## Sus scrofa KIF11 – Kinesin family member 11 [F1SC89]

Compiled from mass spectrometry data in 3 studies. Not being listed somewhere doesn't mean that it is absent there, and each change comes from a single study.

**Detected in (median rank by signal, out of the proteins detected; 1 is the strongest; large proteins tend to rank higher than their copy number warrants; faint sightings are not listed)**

• anterior pituitary cells  #2100 of 6400 (1 study)
• peripheral blood mononuclear cells  #1800 of 2800 (1 study)
• pancreas  #3400 of 6000 (1 study)